== Bordetella pertussis BP2571 (Transcriptional regulatory protein) [Q7VVR7] ==

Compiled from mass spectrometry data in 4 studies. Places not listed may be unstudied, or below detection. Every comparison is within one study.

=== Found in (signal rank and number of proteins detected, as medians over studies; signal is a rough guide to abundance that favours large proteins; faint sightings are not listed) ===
* cultured cells — rank 430 of 1500 (4 studies, 320 to 700)

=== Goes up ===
* iron-depleted vs iron-replete medium, hfq mutant — Bordetella pertussis Tohama I cultured in Steiner-Scholte medium — 1.7× (n=4)

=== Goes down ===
* hfq deletion vs wild type, both in iron-replete medium — Bordetella pertussis Tohama I cultured in Steiner-Scholte medium — 2.6× (n=4)